Title: tubb4bl (Tubulin beta chain) in Danio rerio [Q08C80]

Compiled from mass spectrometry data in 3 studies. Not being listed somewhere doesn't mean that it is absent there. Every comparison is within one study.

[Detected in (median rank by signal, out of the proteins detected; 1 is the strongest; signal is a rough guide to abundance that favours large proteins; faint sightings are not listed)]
tectum and habenula  rank 23 of 720 (1 study)
telencephalon  rank 53 of 700 (1 study)
medulla oblongata  rank 64 of 580 (1 study)
eye  rank 370 of 1700 (2 studies, 320 to 420)

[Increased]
bbs1 knockout vs wild type [whole eyes of adult zebrafish]: 1.5-fold (n=4)